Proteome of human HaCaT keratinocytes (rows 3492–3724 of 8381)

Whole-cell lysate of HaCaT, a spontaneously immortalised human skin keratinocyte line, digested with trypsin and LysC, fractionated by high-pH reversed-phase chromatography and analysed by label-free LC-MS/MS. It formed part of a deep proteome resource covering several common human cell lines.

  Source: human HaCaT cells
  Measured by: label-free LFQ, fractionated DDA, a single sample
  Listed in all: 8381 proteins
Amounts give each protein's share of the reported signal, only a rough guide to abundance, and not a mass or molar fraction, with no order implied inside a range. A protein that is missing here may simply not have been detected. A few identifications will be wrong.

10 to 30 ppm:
A8K2N8 (cDNA FLJ77935, highly similar to Homo sapiens guanylate binding protein family, member 6 (GBP6), mRNA); ABAT (4-aminobutyrate aminotransferase, mitochondrial); ABCC4 (ATP-binding cassette sub-family C member 4); ABHD16A (Phosphatidylserine lipase ABHD16A); ACOT13 (Acyl-coenzyme A thioesterase 13); ACT (Actin-like protein); ADAM9 (Disintegrin and metalloproteinase domain-containing protein 9); ADD1 (Alpha-adducin); ALKBH5 (RNA demethylase ALKBH5); ANKRD52 (Serine/threonine-protein phosphatase 6 regulatory ankyrin repeat subunit C); APOBEC3B (DNA dC->dU-editing enzyme APOBEC-3B); ARFIP2 (Arfaptin-2); ARGLU1 (Arginine and glutamate-rich protein 1); ARMC10 (Armadillo repeat-containing protein 10); ATE1 (Arginyl-tRNA--protein transferase 1); ATF7IP (Activating transcription factor 7-interacting protein 1); ATP13A1 (Endoplasmic reticulum transmembrane helix translocase).
ATR (Serine/threonine-protein kinase ATR); B3KPX5 (Asparaginyl-tRNA synthetase); B7Z4U9 (Calpastatin); BCAT1 (Branched-chain-amino-acid aminotransferase, cytosolic); BCKDHA (2-oxoisovalerate dehydrogenase subunit alpha, mitochondrial); BCS1L (Mitochondrial chaperone BCS1); BPHL (Serine hydrolase BPHL); BPNT2 (Golgi-resident adenosine 3',5'-bisphosphate 3'-phosphatase); CBS (Cystathionine beta-synthase); CCDC93 (Coiled-coil domain-containing protein 93); CCNB2 (G2/mitotic-specific cyclin-B2); CCNK (Cyclin-K); CCNT1 (Cyclin-T1); CDK5RAP2 (CDK5 regulatory subunit-associated protein 2); CEP350 (Centrosome-associated protein 350); CEP43 (Centrosomal protein 43); CHAF1A (Chromatin assembly factor 1 subunit A).
CHAF1B (Chromatin assembly factor 1 subunit B); CHCHD4 (Mitochondrial intermembrane space import and assembly protein 40); CHD3 (Chromodomain-helicase-DNA-binding protein 3); CHMP5 (Charged multivesicular body protein 5); CHPF (Chondroitin sulfate synthase 2); CLIC3 (Chloride intracellular channel protein 3); CMTR1 (Cap-specific mRNA (nucleoside-2'-O-)-methyltransferase 1); CNOT2 (CCR4-NOT transcription complex subunit 2); COA3 (Cytochrome c oxidase assembly factor 3 homolog, mitochondrial); COQ5 (2-methoxy-6-polyprenyl-1,4-benzoquinol methylase, mitochondrial); CORO2A (Coronin-2A); COX7A2L (Cytochrome c oxidase subunit 7A2-like, mitochondrial); CREBBP (CREB-binding protein); CST3 (Cystatin-C); CUSTOS (Protein CUSTOS); CWC15 (Spliceosome-associated protein CWC15 homolog); CWC22 (Pre-mRNA-splicing factor CWC22 homolog).
D7RF68 (non-specific serine/threonine protein kinase); DAGLB (Diacylglycerol lipase-beta); DHRS3 (Short-chain dehydrogenase/reductase 3); DHTKD1 (2-oxoadipate dehydrogenase complex component E1); DMAP1 (DNA methyltransferase 1-associated protein 1); DNAJB2 (DnaJ homolog subfamily B member 2); DNAJC10 (DnaJ homolog subfamily C member 10); DPAGT1 (UDP-N-acetylglucosamine--dolichyl-phosphate N-acetylglucosaminephosphotransferase); DPH5 (Diphthine methyl ester synthase); DR1 (Protein Dr1); DVL2 (Segment polarity protein dishevelled homolog DVL-2); DYNC2H1 (Cytoplasmic dynein 2 heavy chain 1); ECD (Protein ecdysoneless homolog); ECM1 (Extracellular matrix protein 1); ECT2 (Protein ECT2); ELOA (Elongin-A); EMC3 (ER membrane protein complex subunit 3).
EPB41 (Protein 4.1); ERCC5 (DNA excision repair protein ERCC-5); ERI3 (ERI1 exoribonuclease 3); EXOSC2 (Exosome complex component RRP4); FAM114A1 (Protein NOXP20); FAM83D (Protein FAM83D); FAR1 (Fatty acyl-CoA reductase 1); FASTKD5 (FAST kinase domain-containing protein 5, mitochondrial); FHOD1 (FH1/FH2 domain-containing protein 1); FOXK1 (Forkhead box protein K1); FYCO1 (FYVE and coiled-coil domain-containing protein 1); GEMIN6 (Gem-associated protein 6); GGCX (Vitamin K-dependent gamma-carboxylase); GHITM (Growth hormone-inducible transmembrane protein); GINS4 (DNA replication complex GINS protein SLD5); GLE1 (mRNA export factor GLE1); GLMN (Glomulin).
GMPR2 (GMP reductase 2); GNS (N-acetylglucosamine-6-sulfatase); GOLPH3 (Golgi phosphoprotein 3); GSDMD (Gasdermin-D); GTPBP1 (GTP-binding protein 1); HIRIP3 (HIRA-interacting protein 3); HOOK1 (Protein Hook homolog 1); IFIT5 (Interferon-induced protein with tetratricopeptide repeats 5); IGF1R (Insulin-like growth factor 1 receptor); INTS6 (Integrator complex subunit 6); ISY1 (Pre-mRNA-splicing factor ISY1 homolog); K7EQZ3 (Kunitz-type protease inhibitor 2); KIF3B (Kinesin-like protein KIF3B); LAMTOR3 (Ragulator complex protein LAMTOR3); LARS2 (Leucine--tRNA ligase, mitochondrial); LRRC57 (Leucine-rich repeat-containing protein 57); LXN (Latexin).
MAN2C1 (Alpha-mannosidase 2C1); MAPKAPK2 (MAP kinase-activated protein kinase 2); MARCHF5 (E3 ubiquitin-protein ligase MARCHF5); MARCKSL1 (MARCKS-related protein); MBP (Myelin basic protein); MCM3AP (Germinal-center associated nuclear protein); MECP2 (Methyl-CpG-binding protein 2); MED27 (Mediator of RNA polymerase II transcription subunit 27); MID1 (E3 ubiquitin-protein ligase Midline-1); MIOS (GATOR2 complex protein MIOS); MKLN1 (Muskelin); MLLT1 (Protein ENL); MMGT1 (ER membrane protein complex subunit 5); MMTAG2 (Multiple myeloma tumor-associated protein 2); MORC3 (MORC family CW-type zinc finger protein 3); MPZL1 (Myelin protein zero-like protein 1); MRPL1 (Large ribosomal subunit protein uL1m).
MSH3 (DNA mismatch repair protein Msh3); MTCL2 (Microtubule cross-linking factor 2); MXRA7 (Matrix-remodeling-associated protein 7); MYADM (Myeloid-associated differentiation marker); NAB2 (NGFI-A-binding protein 2); NADK2 (NAD kinase 2, mitochondrial); NDUFB9 (NADH dehydrogenase [ubiquinone] 1 beta subcomplex subunit 9); NF2 (Merlin); NFIC (Nuclear factor 1 C-type); NME7 (Nucleoside diphosphate kinase homolog 7); NMI (N-myc-interactor); NPEPL1 (Probable aminopeptidase NPEPL1); NUBP2 (Cytosolic Fe-S cluster assembly factor NUBP2); NUDT15 (Nucleotide triphosphate diphosphatase NUDT15); NUDT19 (Acyl-coenzyme A diphosphatase NUDT19); NUDT2 (Bis(5'-nucleosyl)-tetraphosphatase [asymmetrical]); OFD1 (Centriole and centriolar satellite protein OFD1).
ORC2 (Origin recognition complex subunit 2); ORC4 (Origin recognition complex subunit 4); OTUD4 (OTU domain-containing protein 4); OTULIN (Ubiquitin thioesterase otulin); PALS1 (Protein PALS1); PARG (Poly(ADP-ribose) glycohydrolase); PCID2 (PCI domain-containing protein 2); PDIA5 (Protein disulfide-isomerase A5); PHF2 (Lysine-specific demethylase PHF2); PKMYT1 (Membrane-associated tyrosine- and threonine-specific cdc2-inhibitory kinase); POGZ (Pogo transposable element with ZNF domain); POLR2J/POLR2J2/POLR2J3 (DNA-directed RNA polymerase II subunit RPB11-a); POLR2L (DNA-directed RNA polymerases I, II, and III subunit RPABC5); PPOX (Protoporphyrinogen oxidase); PPP1R2 (PPP1R2 protein); PRKAR1B (cAMP-dependent protein kinase type I-beta regulatory subunit); PRMT7 (Protein arginine N-methyltransferase 7).
PSMB10 (Proteasome subunit beta type-10); PTP4A2 (Protein tyrosine phosphatase type IVA 2); PTPN14 (Tyrosine-protein phosphatase non-receptor type 14); PUM2 (Pumilio homolog 2); PYCR1 (Pyrroline-5-carboxylate reductase 1, mitochondrial); RAB27B (Ras-related protein Rab-27B); RABEP1 (Rab GTPase-binding effector protein 1); RABEP2 (Rab GTPase-binding effector protein 2); RAI1 (Retinoic acid-induced protein 1); RALB (Ras-related protein Ral-B); RASA1 (Ras GTPase-activating protein 1); RBBP6 (E3 ubiquitin-protein ligase RBBP6); RBFOX2/RBFOX1 (RNA binding protein fox-1 homolog 2); RBM42 (RNA-binding protein 42); RBMS2 (RNA-binding motif, single-stranded-interacting protein 2); RCC1L (RCC1-like G exchanging factor-like protein); RCL1 (RNA 3'-terminal phosphate cyclase-like protein).
RDH13 (Retinol dehydrogenase 13); RIPOR1 (Rho family-interacting cell polarization regulator 1); RNF181 (E3 ubiquitin-protein ligase RNF181); RNF214 (RING finger protein 214); RNF31 (E3 ubiquitin-protein ligase RNF31); RPF1 (Ribosome production factor 1); RPP40 (Ribonuclease P protein subunit p40); SAP30BP (SAP30-binding protein); SCCPDH (Saccharopine dehydrogenase-like oxidoreductase); SEC14L2 (SEC14-like protein 2); SEC24D (Protein transport protein Sec24D); SH3BP4 (SH3 domain-binding protein 4); SIL1 (Nucleotide exchange factor SIL1); SLC35F6 (Solute carrier family 35 member F6); SLC38A2 (Sodium-coupled neutral amino acid symporter 2); SLC44A2 (Choline transporter-like protein); SMARCB1 (SWI/SNF-related matrix-associated actin-dependent regulator of chromatin subfamily B member 1).
SMC6 (Structural maintenance of chromosomes protein 6); SMG6 (Telomerase-binding protein EST1A); SMG8 (Nonsense-mediated mRNA decay factor SMG8); SMN1 (Survival motor neuron protein); SNX17 (Sorting nexin-17); SPC24 (Kinetochore protein Spc24); STAM2 (Signal transducing adapter molecule 2); STEAP3 (Metalloreductase STEAP3); STK4 (Serine/threonine-protein kinase 4); STX12 (Syntaxin-12); SUZ12 (Polycomb protein SUZ12); SYNJ2 (Synaptojanin-2); SYTL1 (Synaptotagmin-like protein 1); TAF6L (TAF6-like RNA polymerase II p300/CBP-associated factor-associated factor 65 kDa subunit 6L); TAF7 (Transcription initiation factor TFIID subunit 7); TBC1D10B (TBC1 domain family member 10B); TBK1 (Serine/threonine-protein kinase TBK1).
TEX264 (Testis-expressed protein 264); TGM1 (Protein-glutamine gamma-glutamyltransferase K); THUMPD3 (tRNA (guanine(6)-N(2))-methyltransferase THUMP3); TIGAR (Fructose-2,6-bisphosphatase TIGAR); TIMELESS (Protein timeless homolog); TIMM21 (Mitochondrial import inner membrane translocase subunit Tim21); TIMM8A (Mitochondrial import inner membrane translocase subunit Tim8 A); TIMM8B (Mitochondrial import inner membrane translocase subunit Tim8 B); TMEM126A (Transmembrane protein 126A); TMEM201 (Transmembrane protein 201); TMEM263 (Transmembrane protein 263); TMEM97 (Sigma intracellular receptor 2); TOE1 (Target of EGR1 protein 1); TOMM5 (Mitochondrial import receptor subunit TOM5 homolog); TRMT2A (tRNA (uracil-5-)-methyltransferase homolog A); TSPYL1 (Testis-specific Y-encoded-like protein 1); TTC27 (Tetratricopeptide repeat protein 27).
TUBGCP4 (Gamma-tubulin complex component 4); UAP1L1 (UDP-N-acetylhexosamine pyrophosphorylase-like protein 1); UBR1 (E3 ubiquitin-protein ligase UBR1); UNG (Uracil-DNA glycosylase); USP19 (Ubiquitin carboxyl-terminal hydrolase); VAMP7 (Vesicle-associated membrane protein 7); XPC (DNA repair protein complementing XP-C cells); XPNPEP3 (Xaa-Pro aminopeptidase 3); YIF1A (Protein YIF1A); YTHDC1 (YTH domain-containing protein 1); ZCCHC3 (Zinc finger CCHC domain-containing protein 3); ZNF385A (Zinc finger protein 385A).